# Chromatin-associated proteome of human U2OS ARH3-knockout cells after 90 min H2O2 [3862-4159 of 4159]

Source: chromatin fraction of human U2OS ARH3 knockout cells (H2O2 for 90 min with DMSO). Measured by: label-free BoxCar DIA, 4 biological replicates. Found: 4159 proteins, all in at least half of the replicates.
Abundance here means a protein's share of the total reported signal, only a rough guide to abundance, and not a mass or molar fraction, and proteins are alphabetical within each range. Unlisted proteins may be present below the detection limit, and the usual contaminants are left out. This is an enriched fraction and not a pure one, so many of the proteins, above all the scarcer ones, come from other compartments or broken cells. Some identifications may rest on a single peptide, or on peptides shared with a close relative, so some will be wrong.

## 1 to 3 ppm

| gene name | protein id | annotated in |
| --- | --- | --- |
| ABL2 | P42684 | cytoplasm and cytoskeleton |
| ABRAXAS2 | Q15018 | cytoplasm and nucleus |
| AEN | Q8WTP8 | nucleus and nucleolus |
| ANK3 | Q12955 | cytoplasm and cytoskeleton |
| ANKZF1 | Q9H8Y5 | cytoplasm |
| ANP32E | Q9BTT0 | cytoplasm and nucleus |
| ANXA11 | P50995 | cytoplasm and melanosome |
| APP | P05067 | cell membrane and membrane |
| ASCC1 | Q8N9N2 | nucleus |
| ATF7 | P17544 | nucleus and nucleoplasm |
| ATL2 | Q8NHH9 | endoplasmic reticulum |
| BRAP | Q7Z569 | cytoplasm |
| BRCA2 | P51587 | nucleus and cytoplasm |
| BRWD1 | Q9NSI6 | cytoplasm and nucleus |
| C12orf56 | Q8IXR9 |  |
| C19orf47 | Q8N9M1 |  |
| CALB2 | A6NER6 |  |
| CALCOCO2 | Q13137 | cytoplasm and perinuclear region |
| CAMSAP2 | Q08AD1 | cytoplasm and cytoskeleton |
| CAP2 | P40123 | cell membrane |
| CAPN2 | P17655 | cytoplasm and cell membrane |
| CARM1 | Q86X55 | nucleus and cytoplasm |
| CASP8AP2 | Q9UKL3 | cytoplasm and nucleus |
| CBX6 | O95503 | nucleus and chromosome |
| CCNT2 | O60583 | cytoplasm and perinuclear region |
| CD70 | P32970 | cell membrane |
| CD82 | P27701 | cell membrane and cytoplasmic vesicle |
| CDKN1A | P38936 | cytoplasm and nucleus |
| CFAP298 | P57076 | cytoplasm and cytoskeleton |
| CFAP57 | Q96MR6 | cytoplasm and cytoskeleton |
| CHD5 | Q8TDI0 | nucleus and chromosome |
| CHMP2B | Q9UQN3 | cytoplasm and cytosol |
| CHSY1 | Q86X52 | Golgi and secreted |
| CLEC11A | Q9Y240 | cytoplasm and secreted |
| CLN6 | Q9NWW5 | endoplasmic reticulum |
| CNOT11 | Q9UKZ1 | cytoplasm and nucleus |
| COL16A1 | Q07092 | secreted and extracellular space |
| COMMD5 | Q9GZQ3 | cytoplasm and nucleus |
| COPS7B | Q9H9Q2 | cytoplasm and nucleus |
| COQ5 | Q5HYK3 | mitochondrion |
| CYP51A1 | Q16850 | endoplasmic reticulum and microsome membrane |
| DAG1 | Q14118 | secreted and extracellular space |
| DBP | Q10586 | nucleus |
| DCAF8 | Q5TAQ9 | nucleus and cytoplasm |
| DCP1B | Q8IZD4 | cytoplasm and nucleus |
| DCTN5 | Q9BTE1 | cytoplasm and cytoskeleton |
| DCTPP1 | Q9H773 | mitochondrion and nucleus |
| DCUN1D1 | Q96GG9 | nucleus and cytoplasm |
| DOCK10 | Q96BY6 | nucleus and cytoplasm |
| DOT1L | Q8TEK3 | nucleus |
| DRAP1 | Q14919 | nucleus |
| DSCC1 | Q9BVC3 | nucleus |
| EIF1B/EIF1 | O60739 |  |
| ELF1 | P32519 | nucleus |
| ELF2 | Q15723 | nucleus |
| EMC8 | O43402 | endoplasmic reticulum |
| EML3 | Q32P44 | cytoplasm and cytoskeleton |
| ERGIC3 | Q9Y282 | endoplasmic reticulum and Golgi |
| ETS1 | P14921 | nucleus and cytoplasm |
| FADS3 | Q9Y5Q0 | endoplasmic reticulum |
| FANCG | O15287 | nucleus and cytoplasm |
| FAS | P25445 | cell membrane and membrane raft |
| FBXO9 | Q9UK97 | cytoplasm |
| FCAMR | Q8WWV6 | cell membrane |
| FKBP15 | Q5T1M5 | cytoplasm and cell projection |
| FN3KRP | Q9HA64 |  |
| GCC2 | Q8IWJ2 | cytoplasm and Golgi |
| GFM2 | Q969S9 | mitochondrion |
| GHITM | Q9H3K2 | mitochondrion |
| GNL1 | P36915 |  |
| GOLPH3 | Q9H4A6 | Golgi and mitochondrion |
| GOPC | Q9HD26 | cytoplasm and Golgi |
| GRB10 | Q13322 | cytoplasm |
| GRIPAP1 | Q4V328 | early endosome membrane and recycling endosome membrane |
| GSDMD | P57764 | cytoplasm and cytosol |
| HIC2 | Q96JB3 | nucleus |
| HIF1A | Q16665 | cytoplasm and nucleus |
| HMCES | Q96FZ2 | chromosome |
| HMGN1 | P05114 | nucleus and cytoplasm |
| IGSF3 | O75054 | membrane |
| ISLR2 | Q6UXK2 | cell membrane |
| JAGN1 | Q8N5M9 | endoplasmic reticulum |
| KDM6B | O15054 | nucleus |
| KIAA1328 | Q86T90 |  |
| KIF16B | Q96L93 | cytoplasm and cytoskeleton |
| KIF1C/KIF1B | O43896 | cytoplasm and cytoskeleton |
| KIF21A | Q7Z4S6 | cytoplasm and cytoskeleton |
| LEPROT | O15243 | Golgi and endosome membrane |
| LEPROTL1 | O95214 | membrane |
| LOXL2 | Q9Y4K0 | secreted and extracellular space |
| LRBA | P50851 | cell membrane and endoplasmic reticulum |
| LRCH3 | Q96II8 | cytoplasm |
| LRR1 | Q96L50 | nucleus |
| LRRN1 | Q6UXK5 | membrane |
| LTA4H | P09960 | cytoplasm |
| LYAR | Q9NX58 | nucleus and nucleolus |
| LYZ | P61626 | secreted |
| M6PR | P20645 | lysosome |
| MAEA | Q7L5Y9 | cytoplasm and nucleus |
| MAGED1 | Q9Y5V3 | cytoplasm and cell membrane |
| MAN1B1 | Q9UKM7 | endoplasmic reticulum |
| MAP4K5 | Q9Y4K4 | cytoplasm |
| MCCC1 | Q96RQ3 | mitochondrion |
| MED26 | O95402 | nucleus |
| MGMT | P16455 | nucleus |
| MOB1B/MOB1A | Q7L9L4 | cytoplasm and nucleus |
| MPC2 | O95563 | mitochondrion |
| MRPL10 | Q7Z7H8 | mitochondrion |
| MTG2 | Q9H4K7 | mitochondrion |
| MYADM | Q96S97 | membrane |
| MYBL2 | P10244 | nucleus |
| NAF1 | Q96HR8 | cytoplasm and nucleus |
| NANS | Q9NR45 |  |
| NHERF1 | O14745 | cytoplasm and apical cell membrane |
| NID1 | P14543 | secreted and extracellular space |
| NIT2 | Q9NQR4 | cytoplasm |
| NOTCH2 | Q04721 | cell membrane and nucleus |
| NUDT1 | P36639 | cytoplasm and cytosol |
| NUFIP2 | Q7Z417 | nucleus and cytoplasm |
| OARD1 | Q9Y530 | nucleus and nucleoplasm |
| OAS3 | Q9Y6K5 | cytoplasm and nucleus |
| OSGEP | Q9NPF4 | cytoplasm and nucleus |
| OTUB1 | Q96FW1 | cytoplasm |
| OTUD4 | Q01804 | cytoplasm and nucleus |
| PCCA | P05165 | mitochondrion |
| PCGF5 | Q86SE9 | nucleus and nucleoplasm |
| PDHX | O00330 | mitochondrion |
| PEPD | P12955 |  |
| PIAS3 | Q9Y6X2 | cytoplasm and nucleus |
| PIP4K2C | Q8TBX8 | endoplasmic reticulum and cytoplasm |
| POU2F2 | P09086 | cytoplasm and nucleus |
| PPFIBP1 | Q86W92 | cytoplasm and cell cortex |
| PPP4R2 | Q9NY27 | cytoplasm and cytoskeleton |
| PRDM15 | P57071 | nucleus |
| PRDM16 | Q9HAZ2 | nucleus and cytoplasm |
| PRKCZ | Q05513 | cytoplasm and endosome |
| PRMT5 | O14744 | cytoplasm and nucleus |
| PROSER2 | Q86WR7 |  |
| PTP4A1 | Q93096 | cell membrane and early endosome |
| QRICH1 | Q2TAL8 | nucleus and cytoplasm |
| RAPH1 | Q70E73 | cell membrane and cell projection |
| RARA | P10276 | nucleus and cytoplasm |
| RASA4B/RASA4 | C9J798 | cytoplasm and cytosol |
| RBPMS | Q93062 | nucleus and cytoplasm |
| RBSN | Q9H1K0 | cell membrane and early endosome membrane |
| RC3H1/RC3H2 | Q5TC82 | cytoplasm and p-body |
| RFX5 | P48382 | nucleus |
| RGPD5 | Q99666 | cytoplasm |
| RNF166 | Q96A37 | cytoplasm |
| RNF6 | Q9Y252 | nucleus and cytoplasm |
| ROCK1 | Q13464 | cytoplasm and cytoskeleton |
| S100A9 | P06702 | secreted and cytoplasm |
| SAAL1 | Q96ER3 | nucleus |
| SAMD4A | Q9UPU9 | cytoplasm and cell projection |
| SBNO1/SBNO2 | A3KN83 | nucleus |
| SCN11A | Q9UI33 | cell membrane |
| SCYL2 | Q6P3W7 | cytoplasmic vesicle and clathrin-coated vesicle |
| SEC16A | O15027 | endoplasmic reticulum and Golgi |
| SELENOO | Q9BVL4 | mitochondrion |
| SETD1B | Q9UPS6 | nucleus and chromosome |
| SHMT1 | P34896 | cytoplasm |
| SIRT7 | Q9NRC8 | nucleus and nucleolus |
| SLC4A7 | Q9Y6M7 | basolateral cell membrane and apical cell membrane |
| SLC7A1 | P30825 | cell membrane |
| SMAD5 | Q99717 | cytoplasm and nucleus |
| SMAP1 | Q8IYB5 | cell membrane |
| SNX5 | Q9Y5X3 | endosome and early endosome |
| SOX2 | P48431 | nucleus and cytoplasm |
| SP4 | Q02446 | nucleus |
| SPTLC2 | O15270 | endoplasmic reticulum |
| STX12 | Q86Y82 | endosome membrane and Golgi |
| SYNPO2L | Q9H987 | cytoplasm and cytoskeleton |
| TADA2A | O75478 | nucleus and chromosome |
| TANC2 | Q9HCD6 | cell projection and dendritic spine |
| TCF25 | Q9BQ70 | nucleus and cytoplasm |
| TCF3 | P15923 | nucleus |
| TCF4 | P15884 | nucleus |
| THEM6 | Q8WUY1 | secreted |
| TJAP1 | Q5JTD0 | Golgi and cell junction |
| TMEM120A | Q9BXJ8 | cell membrane and nucleus |
| TMEM209 | Q96SK2 | membrane and nucleus |
| TMEM245 | Q9H330 | membrane |
| TMEM41B | Q5BJD5 | endoplasmic reticulum and endomembrane system |
| TMLHE | Q9NVH6 | mitochondrion |
| TNIK | Q9UKE5 | nucleus and cytoplasm |
| TNKS | O95271 | cytoplasm and Golgi |
| TOP3B | O95985 |  |
| TOR1AIP2 | Q8NFQ8 | endoplasmic reticulum and nucleus |
| TRIM4 | Q9C037 | cytoplasm |
| TRIM41 | Q8WV44 | cytoplasm and nucleus |
| TRIML2 | Q8N7C3 |  |
| TRMT2A | Q8IZ69 | cytoplasm and cytosol |
| TRMT61B | Q9BVS5 | mitochondrion |
| TRPM7 | Q96QT4 | cell membrane and cytoplasmic vesicle membrane |
| TSKS | Q9UJT2 | cytoplasm and cytoskeleton |
| TSNARE1 | Q96NA8 | membrane |
| TTC7A | Q9ULT0 | cytoplasm and cell membrane |
| UBR4 | Q5T4S7 | cytoplasm and cytoskeleton |
| USP14 | P54578 | cytoplasm and cell membrane |
| USP30 | Q70CQ3 | mitochondrion |
| USP5 | P45974 | cytoplasm and stress granule |
| USP54 | Q70EL1 |  |
| VARS2 | Q5ST30 | mitochondrion |
| VPS28 | Q9UK41 | cell membrane and late endosome membrane |
| VPS37B | Q9H9H4 | late endosome membrane |
| VPS51 | Q9UID3 | Golgi and recycling endosome |
| VPS52 | Q8N1B4 | Golgi and endosome membrane |
| VPS53 | Q5VIR6 | Golgi and endosome membrane |
| WARS2 | Q9UGM6 | mitochondrion |
| WDR26 | Q9H7D7 | cytoplasm and nucleus |
| WDR59 | Q6PJI9 | lysosome |
| ZFYVE19 | Q96K21 | cytoplasm and cytoskeleton |
| ZNF189 | O75820 | nucleus |
| ZNF277 | Q9NRM2 | nucleus |
| ZNF404/ZNF420 | Q494X3 | nucleus |
| ZNF407 | Q9C0G0 | nucleus |
| ZNF507 | Q8TCN5 | nucleus |
| ZNF580 | Q9UK33 | nucleus |
| ZNF652 | Q9Y2D9 | nucleus |
| ZNF711 | Q9Y462 | nucleus |
| ZSCAN25 | Q6NSZ9 | nucleus |

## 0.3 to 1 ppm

| gene | accession | annotated in |
| --- | --- | --- |
| ANKRD12 | Q6UB98 | nucleus |
| ASB3 | Q9Y575 | cytoplasm |
| ATF7IP | Q6VMQ6 | nucleus |
| BCL7C | Q8WUZ0 |  |
| BCLAF3 | A2AJT9 | mitochondrion |
| BICRA | Q9NZM4 | nucleus |
| C18orf21 | Q32NC0 |  |
| CAND2/CAND1 | O75155 | nucleus |
| CCND3 | P30281 | nucleus and cytoplasm |
| CDC123 | O75794 | cytoplasm |
| CEP170 | Q5SW79 | cytoplasm and cytoskeleton |
| COP1 | Q8NHY2 | nucleus and cytoplasm |
| DCLRE1A | Q6PJP8 | nucleus |
| DPF1 | Q92782 | cytoplasm and nucleus |
| E2F4 | Q16254 | nucleus |
| EEF1E1 | O43324 | cytoplasm and cytosol |
| EIF2B5 | Q13144 | cytoplasm and cytosol |
| EIF2D | P41214 | cytoplasm |
| FANCA | O15360 | nucleus and cytoplasm |
| GINS4 | Q9BRT9 | nucleus and chromosome |
| GLIPR1 | P48060 | membrane |
| GMPPA | Q96IJ6 | cytoplasm |
| GOLGA8IP/GOLGA8O/GOLGA6L4/… | A6NC78 | Golgi |
| GSR | P00390 | mitochondrion and cytoplasm |
| HEBP2 | Q9Y5Z4 | cytoplasm and mitochondrion |
| HEXA | P06865 | lysosome |
| HIBADH | P31937 | mitochondrion |
| KBTBD11 | O94819 |  |
| KNSTRN | Q9Y448 | nucleus and chromosome |
| LAMTOR1 | Q6IAA8 | lysosome and late endosome membrane |
| LRRC47 | Q8N1G4 |  |
| NDUFS4 | O43181 | mitochondrion |
| NUFIP1 | Q9UHK0 | nucleus |
| PALB2 | Q86YC2 | nucleus |
| PALMD | Q9NP74 | cytoplasm and cell projection |
| PBXIP1 | Q96AQ6 | cytoplasm and cytoskeleton |
| PDCD10 | Q9BUL8 | cytoplasm and Golgi |
| PHLDA3 | Q9Y5J5 | cytoplasm and membrane |
| PISD | Q9UG56 | mitochondrion and cytoplasm |
| PNP | P00491 | cytoplasm |
| PPP6R3 | Q5H9R7 | cytoplasm and nucleus |
| PRKAB2 | O43741 |  |
| PXN | P49023 | cytoplasm and cytoskeleton |
| RANBP6 | O60518 | cytoplasm and nucleus |
| RFX7 | Q2KHR2 | nucleus |
| RIMOC1 | A6NDU8 | cytoplasm and cytosol |
| SAMHD1 | Q9Y3Z3 | nucleus and chromosome |
| SDC2 | P34741 | membrane |
| SELENOF | O60613 | endoplasmic reticulum |
| SENP6 | Q9GZR1 | nucleus |
| SLX9 | Q9NSI2 | nucleus and nucleolus |
| SOWAHC | Q53LP3 |  |
| SOX21 | Q9Y651 | nucleus |
| SV2A | Q7L0J3 | presynapse and cytoplasmic vesicle |
| TJP3 | O95049 | cell membrane and cell junction |
| TRAF1 | Q13077 |  |
| TRAF2 | Q12933 | cytoplasm |
| TSHZ3 | Q63HK5 | nucleus and cell projection |
| TSPAN14 | Q8NG11 | cell membrane |
| TTN | Q8WZ42 | cytoplasm and nucleus |
| WASHC5 | Q12768 | cytoplasm and cytosol |
| ZBTB24 | O43167 | nucleus |
| ZBTB25 | P24278 | nucleus |
| ZNF860/ZNF813/ZNF600/… | A6NHJ4 | nucleus |
| ZNF891/ZNF878/ZNF44/… | A8MT65 | nucleus |
| ZSCAN5B/ZSCAN5A | A6NJL1 | nucleus |

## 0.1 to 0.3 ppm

| symbol | accession | annotated in |
| --- | --- | --- |
| C12orf57 | Q99622 | cytoplasm |
| GFER | P55789 | mitochondrion and cytoplasm |
| GMCL1 | Q96IK5 | nucleus |
| LRRC57 | Q8N9N7 | membrane |
| MIA2/CTAGE1 | Q96PC5 | endoplasmic reticulum |
| REPIN1 | Q9BWE0 | nucleus and cytoplasm |
| S100A16 | Q96FQ6 | nucleus and nucleolus |
| SAE1 | Q9UBE0 | nucleus |
| SDC4 | P31431 | membrane and secreted |
| ZNF48 | Q96MX3 | nucleus |

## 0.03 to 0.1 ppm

| gene | protein id | annotated in |
| --- | --- | --- |
| GAS2 | O43903 | cytoplasm and cytoskeleton |